# Homo sapiens Putative inactive carboxylesterase 4 (CES1P1)

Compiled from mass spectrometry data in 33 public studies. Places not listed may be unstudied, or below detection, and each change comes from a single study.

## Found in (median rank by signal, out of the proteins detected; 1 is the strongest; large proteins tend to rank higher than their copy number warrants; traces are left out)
olfactory mucosa	#200 of 3300 (1 study)
urinary bladder	#840 of 4600 (1 study)
liver metastasis	#1100 of 7000 (1 study)
OCI cells	#830 of 2900 (1 study)
monocyte-derived macrophages	#1700 of 6300 (2 studies, 760 to 2700)
adrenal gland	#2200 of 6900 (2 studies, 1900 to 2500)
MV4-11 cells	#2400 of 8100 (2 studies, 1300 to 3500)
PANC-1 cells	#2400 of 7600 (2 studies, 2100 to 2600)
carotid artery	#1500 of 2200 (1 study)
colorectal tumor	#3300 of 10000 (1 study)
interventricular septum	#2500 of 5400 (1 study)
rectal cancer	#2200 of 4000 (1 study)
spleen	#2200 of 3200 (1 study)
dermal fibroblasts	#3000 of 5700 (1 study)
choroid plexus organoids	#3800 of 6300 (1 study)
head and neck squamous cell carcinoma tumor	#4600 of 9200 (1 study)
colorectal cancer organoids	#3900 of 6400 (1 study)
anterior lens capsule	#3700 of 5500 (1 study)
vertebra	#4000 of 5700 (1 study)
Huh7 cells (Homo sapiens with SARS coronavirus)	#4500 of 6500 (1 study)
mobilized peripheral blood CD34+ cells	#5700 of 8300 (1 study)

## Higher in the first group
adipocytes differentiated in culture from stromal vascular fraction cells of human subcutaneous adipose tissue; rosiglitazone vs solvent control: 2.2x (n=7)
human HL-60 clone 15 cells; sodium butyrate (0.5 mM, 5 days) vs undifferentiated: 4.9x (n=4)
human HL-60 clone 15 cells; sodium butyrate plus IL-5 (5 days) vs undifferentiated: 5.1x (n=4)
human induced pluripotent stem cells differentiated into keratinocytes in culture; day 17 of differentiation vs day 0: 1.8x (n=5)
human naive pluripotent stem cells differentiated in 2D culture toward trophectoderm; 2% DMSO vs N2B27 medium without DMSO: 3.9x

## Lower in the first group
human HCC827 lung adenocarcinoma cells; gefitinib-resistant HCC827/GR vs parental HCC827: quantified only in HCC827 parental (n=3)
lung tissue of non-small cell lung cancer patients; lung tumor vs normal tumor-adjacent tissue: 3.1x (n=25)
in vitro differentiated human SGBS adipocytes; rosiglitazone vs DMSO (4 days): 1.6x (n=4)
in vitro differentiated human SGBS adipocytes; rosiglitazone vs DMSO (8 days): 1.6x (n=3)
in vitro differentiated human SGBS adipocytes; 10 µM TBBPA vs DMSO (8 days): 2.4x (n=4)

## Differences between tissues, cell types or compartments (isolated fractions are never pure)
Homo sapiens; monocytes vs CD8+ T cells: quantified only in Monocytes (n=4)